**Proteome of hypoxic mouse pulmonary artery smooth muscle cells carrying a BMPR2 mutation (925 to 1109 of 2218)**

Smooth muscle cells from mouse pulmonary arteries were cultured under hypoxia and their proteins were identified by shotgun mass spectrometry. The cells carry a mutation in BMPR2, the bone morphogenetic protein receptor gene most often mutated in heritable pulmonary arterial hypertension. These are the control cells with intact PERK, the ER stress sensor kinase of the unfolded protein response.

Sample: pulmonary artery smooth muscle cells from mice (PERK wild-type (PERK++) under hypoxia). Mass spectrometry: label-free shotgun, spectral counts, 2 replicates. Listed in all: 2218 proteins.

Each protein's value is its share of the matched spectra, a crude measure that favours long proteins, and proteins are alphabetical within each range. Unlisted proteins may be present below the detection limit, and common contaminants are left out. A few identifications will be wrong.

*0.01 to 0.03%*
• Abhd12 (Lysophosphatidylserine lipase ABHD12)
• Acot2 (Acyl-coenzyme A thioesterase 2, mitochondrial)
• Acot7 (Cytosolic acyl coenzyme A thioester hydrolase)
• Acox1 (Peroxisomal acyl-coenzyme A oxidase 1)
• Acp2 (Lysosomal acid phosphatase)
• Adamts2 (A disintegrin and metalloproteinase with thrombospondin motifs 2)
• Ahcy (Adenosylhomocysteinase)
• Aimp1 (Aminoacyl tRNA synthase complex-interacting multifunctional protein 1)
• Ak2 (Adenylate kinase 2, mitochondrial)
• Alg5 (Dolichyl-phosphate beta-glucosyltransferase)
• Arf4 (ADP-ribosylation factor 4)
• Arg1 (Arginase-1)
• Arpc2 (Actin-related protein 2/3 complex subunit 2)
• Atp5if1 (ATPase inhibitor, mitochondrial)
• Atp5pf (ATP synthase peripheral stalk subunit F6, mitochondrial)
• Atp6v0d2 (V-type proton ATPase subunit d 2)
• Atp6v1d (V-type proton ATPase subunit D)
• B2m (Beta-2-microglobulin)
• Bag3 (BAG family molecular chaperone regulator 3)
• Bin1 (Myc box-dependent-interacting protein 1)
• Blvrb (Flavin reductase (NADPH))
• Camk2d (Calcium/calmodulin-dependent protein kinase type II subunit delta)
• Cbr3 (Carbonyl reductase [NADPH] 3)
• Ccpg1 (Cell cycle progression protein 1)
• Cd44 (CD44 antigen)
• Cdebp (Amyloid beta precursor like protein 2)
• Cept1 (Choline/ethanolaminephosphotransferase 1)
• Chmp4b (Charged multivesicular body protein 4b)
• Clptm1 (Putative lipid scramblase CLPTM1)
• Clta (Clathrin light chain A)
• Cmpk1 (UMP-CMP kinase)
• Cnn1 (Calponin-1)
• Col1a2 (Collagen alpha-2(I) chain)
• Col2a1 (Collagen alpha-1(II) chain)
• Comt (Catechol O-methyltransferase)
• Comtd1 (Catechol O-methyltransferase domain-containing protein 1)
• Copz1 (Coatomer subunit zeta-1)
• Creld2 (Protein disulfide isomerase Creld2)
• Ctsc (Dipeptidyl peptidase 1)
• Cyb5r1 (NADH-cytochrome b5 reductase 1)
• Dbi (Acyl-CoA-binding protein)
• Dbn1 (Drebrin)
• Dbt (Lipoamide acyltransferase component of branched-chain alpha-keto acid dehydrogenase complex, mitochondrial)
• Dcn (Decorin)
• Dctn2 (Dynactin subunit 2)
• Ddx6 (Probable ATP-dependent RNA helicase DDX6)
• Degs1 (Sphingolipid delta(4)-desaturase DES1)
• Dnaja1 (DnaJ homolog subfamily A member 1)
• Dusp3 (Dual specificity protein phosphatase 3)
• Dync1i2 (Cytoplasmic dynein 1 intermediate chain 2)
• Dync1li1 (Cytoplasmic dynein 1 light intermediate chain 1)
• Ech1 (Delta(3,5)-Delta(2,4)-dienoyl-CoA isomerase, mitochondrial)
• Eci2 (Enoyl-CoA delta isomerase 2)
• Eef1b (Elongation factor 1-beta)
• Eif1a (Eukaryotic translation initiation factor 1A)
• Eif2a (Eukaryotic translation initiation factor 2A)
• Eif3l (Eukaryotic translation initiation factor 3 subunit L)
• Eif4a3 (Eukaryotic initiation factor 4A-III)
• Emc2 (ER membrane protein complex subunit 2)
• Emd (Emerin)
• Endod1 (Endonuclease domain-containing 1 protein)
• Ewsr1 (RNA-binding protein EWS)
• FAM120A (Constitutive coactivator of PPAR-gamma-like protein 1)
• Fkbp8 (Peptidyl-prolyl cis-trans isomerase FKBP8)
• Flii (Protein flightless-1 homolog)
• Flot1 (Flotillin-1)
• Fubp3 (K Homology domain-containing protein)
• Galnt2 (Polypeptide N-acetylgalactosaminyltransferase 2)
• Gatd3 (Glutamine amidotransferase-like class 1 domain-containing protein 3, mitochondrial)
• Get3 (ATPase GET3)
• Ggt1 (Glutathione hydrolase 1 proenzyme)
• Gla (Alpha-galactosidase A)
• Glmp (Glycosylated lysosomal membrane protein)
• Gm49368 (Predicted gene, 49368)
• Gna11 (Guanine nucleotide-binding protein subunit alpha-11)
• Gns (N-acetylglucosamine-6-sulfatase)
• Grb2 (Growth factor receptor-bound protein 2)
• Gstk1 (Glutathione S-transferase kappa 1)
• Gys1 (Glycogen [starch] synthase, muscle)
• Hacd3 (Very-long-chain (3R)-3-hydroxyacyl-CoA dehydratase 3)
• Hbbt1 (Beta-globin)
• Hdgf (Hepatoma-derived growth factor)
• Hexb (Beta-hexosaminidase subunit beta)
• Hmgn1 (Non-histone chromosomal protein HMG-14)
• Hnrnpdl (Heterogeneous nuclear ribonucleoprotein D-like)
• Hnrnpr (Heterogeneous nuclear ribonucleoprotein Q)
• Hp1bp3 (Heterochromatin protein 1-binding protein 3)
• Iars1 (Isoleucine--tRNA ligase, cytoplasmic)
• Igf2bp2 (Insulin-like growth factor 2 mRNA-binding protein 2)
• Impact (Protein IMPACT)
• Irgm1 (Immunity-related GTPase family M protein 1)
• Itih2 (Inter-alpha-trypsin inhibitor heavy chain H2)
• Ivd (Isovaleryl-CoA dehydrogenase, mitochondrial)
• Jup (Junction plakoglobin)
• Ktn1 (Kinectin)
• Lgals9 (Galectin-9)
• Lima1 (LIM domain and actin-binding protein 1)
• Lmnb2 (Lamin-B2)
• Loxl2 (Lysyl oxidase homolog 2)
• Macf1 (Microtubule-actin cross-linking factor 1, isoforms 1/2/3/4)
• Mapre1 (Microtubule-associated protein RP/EB family member 1)
• Mccc1 (Methylcrotonoyl-CoA carboxylase subunit alpha, mitochondrial)
• Mesd (LRP chaperone MESD)
• Mmp12 (Macrophage metalloelastase)
• Mroh1 (Maestro heat-like repeat-containing protein family member 1)
• Mydgf (Myeloid-derived growth factor)
• Myh11 (Myosin-11)
• Nans (N-acetylneuraminate-9-phosphate synthase)
• Ncam1 (Neural cell adhesion molecule 1)
• Ndufa13 (NADH dehydrogenase [ubiquinone] 1 alpha subcomplex subunit 13)
• Ndufa6 (NADH dehydrogenase [ubiquinone] 1 alpha subcomplex subunit 6)
• Ndufb8 (NADH dehydrogenase [ubiquinone] 1 beta subcomplex subunit 8, mitochondrial)
• Ndufs2 (NADH dehydrogenase [ubiquinone] iron-sulfur protein 2, mitochondrial)
• Ndufs6 (NADH dehydrogenase [ubiquinone] iron-sulfur protein 6, mitochondrial)
• Nfs1 (Cysteine desulfurase)
• Nipsnap2 (Protein NipSnap homolog 2)
• Nradd (Death domain-containing membrane protein NRADD)
• Numa1 (Nuclear mitotic apparatus protein 1)
• Nup155 (Nuclear pore complex protein Nup155)
• Ostc (Oligosaccharyltransferase complex subunit OSTC)
• Pafah1b1 (Platelet-activating factor acetylhydrolase IB subunit beta)
• Pafah1b3 (Platelet-activating factor acetylhydrolase IB subunit alpha1)
• Pbxip1 (Pre-B-cell leukemia transcription factor-interacting protein 1)
• Pcdhgc3 (Protocadherin gamma-C3)
• Pdxdc1 (Pyridoxal-dependent decarboxylase domain-containing protein 1)
• Plaur (Urokinase plasminogen activator surface receptor)
• Plekho2 (Pleckstrin homology domain-containing family O member 2)
• Plp2 (Proteolipid protein 2)
• Plscr3 (Phospholipid scramblase 3)
• Pon3 (Serum paraoxonase/lactonase 3)
• Ppp1ca (Serine/threonine-protein phosphatase PP1-alpha catalytic subunit)
• Prxl2a (Peroxiredoxin-like 2A)
• Psma3 (Proteasome subunit alpha type-3)
• Psma6 (Proteasome subunit alpha type-6)
• Psmd13 (26S proteasome non-ATPase regulatory subunit 13)
• Pspc1 (Paraspeckle component 1)
• Ptges (Prostaglandin E synthase)
• Pura (Transcriptional activator protein Pur-alpha)
• Purb (Transcriptional regulator protein Pur-beta)
• Q9CZE7 (Ferritin)
• Rab18 (Ras-related protein Rab-18)
• Rab5b (Ras-related protein Rab-5B)
• Rai14 (Ankycorbin)
• Ranbp2 (E3 SUMO-protein ligase RanBP2)
• Rcc1 (Regulator of chromosome condensation)
• Rpl36a (Large ribosomal subunit protein eL42)
• Rpl37a (Large ribosomal subunit protein eL43)
• Rps27 (Small ribosomal subunit protein eS27)
• Rras2 (Ras-related protein R-Ras2)
• Saa3 (Serum amyloid A-3 protein)
• Safb (Scaffold attachment factor B1)
• Sdf2l1 (Stromal cell-derived factor 2-like protein 1)
• Sec13 (Protein SEC13 homolog)
• Sec62 (Translocation protein SEC62)
• Sel1l (Protein sel-1 homolog 1)
• Sf1 (Splicing factor 1)
• Sf3a1 (Splicing factor 3A subunit 1)
• Sf3b3 (Splicing factor 3B subunit 3)
• Slc12a4 (Solute carrier family 12 member 4)
• Slc25a20 (Mitochondrial carnitine/acylcarnitine carrier protein)
• Snrpd2 (Small nuclear ribonucleoprotein Sm D2)
• Snrpn (Small nuclear ribonucleoprotein-associated protein N)
• Snx9 (Sorting nexin-9)
• Soat1 (Sterol O-acyltransferase 1)
• Spr (Sepiapterin reductase)
• Srprb (Signal recognition particle receptor subunit beta)
• Srrm2 (Serine/arginine repetitive matrix protein 2)
• Srsf2 (Serine/arginine-rich splicing factor 2)
• Srsf7 (Serine/arginine-rich splicing factor 7)
• Ssr1 (Translocon-associated protein subunit alpha)
• Ssr3 (Translocon-associated protein subunit gamma)
• St13 (Hsc70-interacting protein)
• Strap (Serine-threonine kinase receptor-associated protein)
• Stt3b (Dolichyl-diphosphooligosaccharide--protein glycosyltransferase subunit STT3B)
• Stx12 (Syntaxin-12)
• Stx8 (Syntaxin-8)
• Tmx3 (Protein disulfide-isomerase TMX3)
• Tspan8 (Tetraspanin-8)
• Tubb2a (Tubulin beta-2A chain)
• Txnrd1 (Thioredoxin reductase 1, cytoplasmic)
• Uaca (Uveal autoantigen with coiled-coil domains and ankyrin repeats)
• Ubap2l (Ubiquitin-associated protein 2-like)
• Upf1 (Regulator of nonsense transcripts 1)
• Uqcrfs1 (Cytochrome b-c1 complex subunit Rieske, mitochondrial)
• Vasp (Vasodilator-stimulated phosphoprotein)